**Complex I assembly factor Egm, mitochondrial (Egm), Drosophila melanogaster**

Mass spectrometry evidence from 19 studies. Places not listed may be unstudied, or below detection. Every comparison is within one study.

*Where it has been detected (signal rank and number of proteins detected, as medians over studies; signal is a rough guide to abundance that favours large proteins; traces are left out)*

  flight muscle	rank 380 of 2200 (1 study)
  S2R+ cells	rank 920 of 4200 (1 study)
  prepupa	rank 1400 of 6900 (1 study)
  head	rank 1200 of 4600 (4 studies, 460 to 1700)
  larva	rank 1500 of 5100 (2 studies, 1300 to 1700)
  whole body	rank 1200 of 3100 (3 studies, 1000 to 1400)
  testis	rank 1800 of 5700 (1 study)
  male accessory gland	rank 970 of 1500 (1 study)
  midgut	rank 1400 of 2400 (1 study)

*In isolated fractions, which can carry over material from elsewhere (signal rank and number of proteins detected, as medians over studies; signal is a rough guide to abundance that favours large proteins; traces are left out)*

  S2 cells, lipid droplets	rank 560 of 4100 (1 study)
  Kc167 cells, nucleus	rank 570 of 3600 (1 study)
  L2-4 cells, membranes	rank 830 of 3900 (1 study)
  L2-4 cells, final pellet	rank 900 of 3300 (1 study)
  L2-4 cells, soluble nuclear extract	rank 1100 of 3800 (1 study)

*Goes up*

  dissected guts of adult male Drosophila melanogaster; P. entomophila infection (6 h) vs uninfected: 1.6× (n=5)
  dissected guts of adult male Drosophila melanogaster; P. entomophila infection (16 h) vs uninfected: 1.6× (n=5)
  dissected guts of adult female Drosophila melanogaster; P. entomophila infection (16 h) vs uninfected: 1.9× (n=5)

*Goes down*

  indirect flight muscles of adult Drosophila melanogaster; salm knockdown vs wild type: 2.2× (n=2)

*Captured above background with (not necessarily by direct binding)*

  streptavidin pull-downs of biotinylated proteins from Drosophila S2 cells; dSTING-MiniTurbo pull-down vs EGFP control: quantified only in STING (n=6)

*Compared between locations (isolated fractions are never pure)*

  Drosophila melanogaster; jump muscle vs flight muscle: 6.4× lower (n=2)